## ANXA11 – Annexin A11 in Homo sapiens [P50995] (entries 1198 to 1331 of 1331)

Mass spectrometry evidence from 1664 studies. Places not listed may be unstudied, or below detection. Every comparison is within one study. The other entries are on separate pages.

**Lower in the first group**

  HA-tagged Orf9b expression vs mock, in TOM70 knockdown cells, in human HEK293 cells grown on galactose medium: 1.5-fold (n=4)
  cPDS vs untreated, in human HEK293T cells: 1.6-fold (n=5)
  HCMV infection (48 h) vs mock, in wild-type cells, in human HFF-1 foreskin fibroblasts: 1.6-fold (n=4)
  HCMV infection (72 h) vs mock, in wild-type cells, in human HFF-1 foreskin fibroblasts: 1.8-fold (n=4)
  HCMV infection (72 h) vs mock, in ZAP knockout cells, in human HFF-1 foreskin fibroblasts: 1.7-fold (n=4)
  narciclasine (24 h) vs DMSO, in human HMC3 microglial cells: 2.1-fold (n=3)
  Torin2 (24 h) vs DMSO, in human HMC3 microglial cells: 1.9-fold (n=3)
  NCGC-6782 (1 µM, 24 h) vs DMSO, in human HT-1080 cells: 1.5-fold (n=4)
  day 7 vs day 0 of differentiation, in human imBMEP-A immortalized bone marrow erythroid progenitor cells: 1.6-fold (n=8)
  Ngn2-induced neurons (18 days) vs hiPSCs, in human hiPSC-derived Ngn2-induced neurons vs human hiPSCs: 4-fold (n=2)
  day 4 vs day 0 of neuronal differentiation, in H9 human embryonic stem cells differentiating into induced neurons by NGN2 induction: 1.4-fold (n=2)
  day 6 vs day 0 of neuronal differentiation, in H9 human embryonic stem cells differentiating into induced neurons by NGN2 induction: 2-fold (n=2)
  day 8 vs day 0 of neuronal differentiation, in H9 human embryonic stem cells differentiating into induced neurons by NGN2 induction: 2.6-fold (n=2)
  day 10 vs day 0 of neuronal differentiation, in H9 human embryonic stem cells differentiating into induced neurons by NGN2 induction: 3.2-fold (n=2)
  day 12 vs day 0 of neuronal differentiation, in H9 human embryonic stem cells differentiating into induced neurons by NGN2 induction: 3.5-fold (n=2)
  9 days of differentiation vs undifferentiated iPSCs, in human iPSC-derived NGN2-induced glial-free excitatory neurons (igNeurons) differentiated from iPSCs: 1.6-fold (n=3)
  day 7 of neuronal induction vs undifferentiated iPSCs, in human iPSC-derived cells carrying doxycycline-inducible NGN2, cultured feeder-free: 5.5-fold (n=3)
  day 14 of neuronal induction vs undifferentiated iPSCs, in human iPSC-derived cells carrying doxycycline-inducible NGN2, cultured feeder-free: 5.5-fold (n=3)
  iPSC 201B7 vs parental dermal fibroblasts, in human induced pluripotent stem cells 201B7 vs human dermal fibroblasts HDF1388 in culture: 6.3-fold (n=3)
  aneurysm tissue without thrombus vs control aorta, in infrarenal abdominal aorta tissue from human adults: 1.7-fold (n=5)
  passage 0 vs day 17 of differentiation, in human induced pluripotent stem cells differentiated into keratinocytes in culture: 2.2-fold (n=5)
  IFNγ plus LPS vs IL-4 (48 h), in macrophages differentiated from human induced pluripotent stem cells: 1.8-fold (n=3)
  day 3 of neuronal differentiation vs undifferentiated iPSCs, in human KOLF2.1J iPSCs differentiated into neurons in culture: 2.4-fold (n=5)
  day 3 vs day 0 of doxycycline-induced NGN3 differentiation, in human NGN3-inducible iPSC-derived neurons (NGN3m line) differentiated in culture: 1.7-fold (n=3)
  day 17 of differentiation vs day 0 iPSCs, in human Ff-I01 iPSCs differentiated into hepatocyte-like cells in 2D culture: 1.6-fold (n=2)
  PUM2 siRNA vs non-targeting siRNA, in human KGN granulosa tumor cells: 1.5-fold (n=3)
  hepatocellular carcinoma vs intrahepatic cholangiocarcinoma on normal liver, in fresh-frozen tumour tissue from patients with liver or bile duct cancers: 2.4-fold (n=6)
  LNCaP prostate cancer cells vs benign RWPE-1 cells, both in MEM, in human LNCaP prostate cancer cells vs human RWPE-1 benign prostate epithelial cells: 4.9-fold (n=3)
  day 15 of differentiation vs day 0, wild type, in human LUHMES cells differentiated towards neurons in culture: 3.6-fold (n=3)
  large cell neuroendocrine carcinoma vs adenocarcinoma, in early-stage non-small cell lung cancer tumours: 1.4-fold (n=10)
  squamous cell carcinoma vs adenocarcinoma, in primary non-small cell lung tumours from patients: 1.6-fold (n=24)
  TGF-β1 (10 days) vs untreated, in human MCF10A cells: 1.4-fold (n=2)
  CPYPP (10 µM, 24 h) vs untreated, in human MDA-MB-435 cells: 1.8-fold (n=2)
  wild-type COX4I1 cDNA vs empty vector, in mitochondria isolated from COX4I1-knockout human MOLM-13 leukemia cells: 1.5-fold (n=3)
  differentiation time point 10 vs time point 1, in human iPSC-derived patterned motor neurons: 3.1-fold (n=2)
  neural progenitor cells vs pluripotent stem cells, in neural progenitor cells differentiated from human induced pluripotent stem cells vs human induced pluripotent stem cells: 2.3-fold (n=6)
  day 21 neural stem cells vs day 0 iPSCs, in 3D neural stem cell spheroids derived from human SBAD2 iPSCs by neural induction vs human SBAD2 induced pluripotent stem cells: 2.5-fold (n=5)
  cisplatin-induced drug-resistant cells vs parental, in single human PC3 prostate cancer cells: 2.5-fold (n=72)
  KSFM vs MEM culture medium in RWPE-1 cells, in human RWPE-1 benign prostate epithelial cells: 1.8-fold (n=3)
  rosiglitazone vs DMSO (8 days), in in vitro differentiated human SGBS adipocytes: 1.5-fold (n=3)
  10 µM TCBPS vs DMSO (8 days), in in vitro differentiated human SGBS adipocytes: 2.3-fold (n=4)
  PRDX6 knockout vs wild type, in human SNU475 hepatocarcinoma cells: 2.8-fold (n=4)
  leiomyosarcoma vs undifferentiated pleomorphic sarcoma, in formalin-fixed paraffin-embedded soft tissue sarcoma tumours from patients: 2.6-fold (n=10)
  synovial sarcoma vs undifferentiated pleomorphic sarcoma, in formalin-fixed paraffin-embedded soft tissue sarcoma tumours from patients: 3.1-fold (n=8)
  primary ciliary dyskinesia vs cystic fibrosis before therapy, in sputum of adults and adolescents: 1.6-fold (n=29)
  4 days vs 0 min of differentiation, in human pluripotent stem cells differentiating into cerebral organoids: 1.8-fold (n=4)
  8 days vs 0 min of differentiation, in human pluripotent stem cells differentiating into cerebral organoids: 1.5-fold (n=4)
  chronic vs acute stimulation at day 6, in in vitro stimulated primary human T cells: 2-fold (n=3)
  chronic vs acute stimulation at day 8, in in vitro stimulated primary human T cells: 1.7-fold (n=3)
  CKD stage 3 vs healthy controls, in urine of adult people: 8.1-fold (n=6)
  CKD stage 5 vs healthy controls, in urine of adult people: 22-fold (n=6)
  CKD stage 5 vs CKD stage 1, in urine of adult people: 11-fold (n=9)
  recipients 4 weeks after transplantation vs donors before transplantation, in urine of people in living kidney transplantation: 1.8-fold (n=23)
  recipients 1 year after transplantation vs donors before transplantation, in urine of people in living kidney transplantation: 2.3-fold (n=4)

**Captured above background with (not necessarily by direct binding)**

  PLIN1-APEX2 labeling vs negative control without H2O2, both with forskolin, in neutravidin pull-downs of biotinylated proteins from human adipocytes differentiated in culture from adipose-derived progenitor cells: quantified only in PLIN1 Fsk (n=3)
  extracellular vesicles vs conditioned medium, in extracellular vesicles from primary human adipose-derived stem/stromal cells cultured in serum-free medium vs conditioned medium of primary human adipose-derived stem/stromal cells cultured in serum-free medium: quantified only in ASC vesicles (n=3)
  biotin-labelled surface pull-down vs no-biotin control, in surface-biotinylated proteins from immortalized human astrocyte cell line: quantified only in Astro biotin (n=3)
  nanoparticle set A enrichment vs no nanoparticles, in human cerebrospinal fluid peptides in the flow-through of mixed-mode anion exchange glycopeptide enrichment: 6.5-fold (n=2)
  extracellular vesicles vs conditioned medium, in extracellular vesicles from primary human dermal fibroblasts cultured in serum-free medium vs conditioned medium of primary human dermal fibroblasts cultured in serum-free medium: quantified only in DF vesicles (n=3)
  RBM42-APEX2 pull-down vs parental control without APEX2, untreated, in streptavidin pull-downs of biotinylated nuclear proteins from human HCT116 cells: quantified only in RBM42-APEX2 untreated (n=3)
  RBM42-APEX2 pull-down vs parental control without APEX2, both etoposide-treated, in streptavidin pull-downs of biotinylated nuclear proteins from human HCT116 cells: quantified only in RBM42-APEX2 etoposide (n=3)
  10 µM P2:9 probe vs DMSO without probe, in streptavidin pull-downs of probe-labeled proteins from HEK293 cell lysate: 22-fold (n=4, technical repeats)
  10 µM P4:30 probe vs DMSO without probe, in streptavidin pull-downs of probe-labeled proteins from HEK293 cell lysate: 6.5-fold (n=4, technical repeats)
  HA-CCDC127 pull-down vs mock, both in FAM136A knockout cells, in anti-HA immunoprecipitates from human HEK293 Flp-In T-REx FAM136A knockout cells grown on glucose: quantified only in HA-CCDC127 (n=4)
  APEX2-SEC12 vs APEX2 alone, in parental cells, in human 293T cells expressing APEX2 alone or APEX2-tagged ER exit site components: 14-fold (n=4)
  APEX2-SEC13 vs APEX2 alone, in parental cells, in human 293T cells expressing APEX2 alone or APEX2-tagged ER exit site components: 16-fold (n=4)
  APEX2-SEC23B vs APEX2 alone, in parental cells, in human 293T cells expressing APEX2 alone or APEX2-tagged ER exit site components: 30-fold (n=4)
  APEX2-SEC24A vs APEX2 alone, in parental cells, in human 293T cells expressing APEX2 alone or APEX2-tagged ER exit site components: 10-fold (n=4); this study has 8 more such comparisons
  Flag-p62 pull-down vs empty vector pull-down, in anti-Flag pull-downs from human HEK293T cells: 8.3-fold (n=3)
  SunTag-lamin A vs untagged lamin A, in streptavidin pull-downs from paraformaldehyde-fixed human HEK293T cells expressing lamin A, labelled in trans with scFv-APEX2: 2-fold (n=3)
  MCP-BEL1-VP16x2 pull-down vs unfused MCP pull-down, in anti-FLAG pull-downs from human HEK293T cells expressing dCas9 and a CXCR4-targeting gRNA: quantified only in BEL1-VP16x2 (n=4)
  MCP-VP16x2-BEL1 pull-down vs unfused MCP pull-down, in anti-FLAG pull-downs from human HEK293T cells expressing dCas9 and a CXCR4-targeting gRNA: quantified only in VP16x2-BEL1 (n=4)
  MCP-E1A-HSF1-MLLx3 pull-down vs unfused MCP pull-down, in anti-FLAG pull-downs from human HEK293T cells expressing dCas9 and a CXCR4-targeting gRNA: quantified only in E1A-HSF1-MLLx3 (n=4)
  MCP-VIRF2-ICP4-11-MLLx3 pull-down vs unfused MCP pull-down, in anti-FLAG pull-downs from human HEK293T cells expressing dCas9 and a CXCR4-targeting gRNA: quantified only in VIRF2-ICP4-MLLx3 (n=4)
  PRICKLE3 miniTurboID vs miniTurboID alone, in streptavidin pull-downs of biotinylated proteins from human HEK293 T-REx cells expressing miniTurboID-V5: 4.1-fold (n=5)
  3D spheroids (tumor-initiating cell enriched) vs 2D culture, in human L3.6pl pancreatic cancer cells: 1.6-fold (n=2)
  ERα BAR vs no-primary-antibody control, in BAR pull-downs from human MCF7 cells: 4.5-fold (n=3)
  anti-ER pull-down vs rabbit IgG, both DMSO-treated, in RIME pull-downs from human MCF7 cells: 2.4-fold (n=4)
  anti-ER pull-down vs rabbit IgG, both Nutlin-treated, in RIME pull-downs from human MCF7 cells: 4.2-fold (n=4)
  galectin-9 IP vs isotype IgG IP, in anti-galectin-9 immunoprecipitates from human monocyte-derived dendritic cells vs anti-IgG isotype control immunoprecipitates from human monocyte-derived dendritic cells: 40-fold (n=3)
  biotin-labelled surface pull-down vs no-biotin control, in surface-biotinylated proteins from human NCH82 glioblastoma cells: quantified only in NCH82 biotin (n=3)
  APEX2-CCNF biotinylation with biotin-phenol vs without biotin-phenol, in streptavidin pull-downs from human SH-SY5Y cells stably expressing myc-APEX2-CCNF: 4-fold (n=3)
  APEX2-ULK1-K46I vs APEX2 alone, both tethered to mitochondria, in APEX2 proximity-labelling streptavidin pull-downs from human U2OS Flp-In T-REx cells expressing mitochondria-anchored FRB-FIS1: 3.1-fold (n=3)
  biotin-labelled surface pull-down vs no-biotin control, in surface-biotinylated proteins from human U-87 MG glioblastoma cells: quantified only in U87 biotin (n=3)
  FRS2-APEX2 pull-down vs FRS2-mNeonGreen no-APEX control, in serum-free medium, in streptavidin pull-downs of biotin-phenol-labeled proteins from human UW228 medulloblastoma cells expressing FRS2 fusions: 4.1-fold (n=3)

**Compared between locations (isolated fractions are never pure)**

  embryonal carcinoma cells vs foreskin fibroblasts, in Homo sapiens: 9.3-fold lower (n=3)
  late vs early endosomes, infected without amphotericin B, in Homo sapiens A549 cells: 1.6-fold higher (n=3)
  anion exchange early peak vs protein extract, in guanidine-HCl extracts of thoracic aortic aneurysm tissue from patients: 2.3-fold lower (n=3)
  anion exchange late peak vs protein extract, in guanidine-HCl extracts of thoracic aortic aneurysm tissue from patients: 2.2-fold lower (n=4)
  density fraction 7 (mitochondria-enriched EVs) vs fraction 4 (endo-lysosomal-enriched EVs), in extracellular vesicles isolated by density gradient from postmortem brain tissue of individuals with Alzheimer's disease: 2.9-fold higher (n=8)
  immune-enriched vs tumor-enriched cellular neighborhood, in archival FFPE triple-negative breast cancer tissue, laser-microdissected cellular neighborhoods: 3-fold higher (n=4)
  P2 subpopulation vs unfractionated bulk sEVs, in Homo sapiens cardiac progenitor cells extracellular vesicles: 2-fold higher (n=4)
  P3 vs P2 subpopulation, in small extracellular vesicles from human cardiac progenitor cell cultures, SEC-separated: 2.9-fold lower (n=4)
  nucleus vs cytosol, resting cells, in Homo sapiens CD4+ T cells: 4-fold lower (n=3)
  membrane/organelle fraction vs cytosol, resting cells, in Homo sapiens CD4+ T cells: 2.4-fold lower (n=3)
  nucleus vs cytoplasm in mock-infected cells, in Homo sapiens cultured cells: 16-fold higher (n=4)
  exomeres vs extracellular vesicle pellet, 2D culture, in conditioned medium of human DiFi colorectal cancer cells: quantified only in EV pellet 2D (n=3)
  supermeres vs extracellular vesicle pellet, 2D culture, in conditioned medium of human DiFi colorectal cancer cells: quantified only in EV pellet 2D (n=3)
  non-vesicular fraction vs small EVs, in conditioned medium of human DiFi colorectal cancer cells grown in a 3D hollow-fiber bioreactor: 17-fold lower (n=4)
  embryonic stem cells vs foreskin fibroblasts, in Homo sapiens: 6.2-fold lower (n=3)
  fibroblastic foci vs IPF alveoli, in laser-capture microdissected formalin-fixed lung tissue from humans: 1.7-fold lower (n=12)
  fibroblasts vs iPSCs, in Homo sapiens: 3.9-fold higher (n=3)
  foreskin fibroblasts vs H9 embryonic stem cells, in Homo sapiens: 2.5-fold higher (n=3)
  foreskin fibroblasts vs HS980 embryonic stem cells, in Homo sapiens: 2.2-fold higher (n=3)
  nuclear vs cytoplasmic fraction, mock-infected, in Homo sapiens foreskin fibroblasts: 9.6-fold lower (n=3)
  tumor cell regions vs cancer-associated fibroblast regions, in Homo sapiens: 1.5-fold lower (n=3)
  nuclear fraction vs cytoplasmic fraction, in Homo sapiens HEK293F cells: 2.9-fold lower (n=4)
  hepatic stellate cells vs hepatocytes, in Homo sapiens: 3.9-fold higher (n=3)
  HepG2 cells vs PH5CH hepatocytes, in Homo sapiens: 1.8-fold lower (n=3)
  HT-29 cells vs iPSCs, in Homo sapiens: 3.2-fold higher (n=3)
  Huh-7 Lunet hepatoma cells vs HEK293 cells, in Homo sapiens: 1.9-fold higher (n=4)
  HUVECs vs iPSCs, in Homo sapiens: 3.6-fold higher (n=3)
  hiPS cells vs HEK293 cells, both carrying inducible KRAB-dCas9, in Homo sapiens: 1.5-fold lower (n=3)
  100,000 g pellet vs 10,000 g pellet, in extracellular vesicles from conditioned medium of human Jurkat cells: 4.1-fold higher (n=3)
  KURAMOCHI vs OVSAHO cells, in Homo sapiens: 1.6-fold lower (n=6)
  MoVes vs small EVs, in extracellular vesicles from human MDA-MB-231 breast cancer cells: 1.9-fold lower (n=3)
  MDA-MB-453 exosomes vs MCF7 exosomes, in Homo sapiens extracellular vesicles: 6.9-fold lower (n=4)
  monocytes vs CD8+ T cells, in Homo sapiens: 1.6-fold lower (n=4)
  extracellular vesicle fraction vs soluble factor fraction, in serum-free conditioned medium of human MRC5 lung fibroblasts: 8-fold higher (n=5)
  nucleus vs cytosol, in human neural stem cells: 1.9-fold lower (n=4)
  hSYN1::dTomato+ neurons vs SOX2::EGFP+ progenitors at day 40, in Homo sapiens: 2.7-fold lower (n=3)
  hSYN1::dTomato+ neurons vs SOX2::EGFP+ progenitors at day 60, in Homo sapiens: 2-fold lower (n=3)
  hSYN1::dTomato+ neurons vs SOX2::EGFP+ progenitors at day 90, in Homo sapiens: 2-fold lower (n=3)
  hSYN1::dTomato+ neurons vs SOX2::EGFP+ progenitors at day 120, in Homo sapiens: 1.5-fold lower (n=3)
  PC3 vs 22RV1 cells, both vehicle controls in full medium, in Homo sapiens: 6.4-fold higher (n=2)
  large EVs vs small EVs, both from non-demented controls, in Homo sapiens prefrontal cortex: 5.1-fold lower (n=3, technical repeats)
  SCC-25 cells vs HSC-6 cells, in Homo sapiens: 1.6-fold lower (n=3)
  small extracellular vesicles vs cell lysate, in human SW480 colorectal cancer cells: 1.7-fold higher (n=3)
  small membrane-bound remnants vs cell lysate, in human SW480 colorectal cancer cells: 1.7-fold lower (n=3)
  fibroblast-like synoviocytes vs mesenchymal stromal cells, in Homo sapiens: 1.6-fold higher (n=5)
  extruded nanovesicles vs whole cell lysate, in Homo sapiens trophectoderm stem cells: 15-fold lower (n=5)
  extracellular vesicles vs whole cell lysate, in Homo sapiens trophectoderm stem cells: 2.1-fold higher (n=6)

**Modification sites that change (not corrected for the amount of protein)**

  K315 ubiquitination (GlyGly-Lys) (P50995): SARS-CoV-2 infection (24 h) vs mock, in human A549-ACE2 cells: 1.6-fold higher (n=4)
  Y279 phosphotyrosine (P50995): ETC-159 (56 h) vs vehicle, in orthotopic xenograft tumours of human HPAF-II pancreatic cancer cells in NSG mice: 1.6-fold higher (n=5)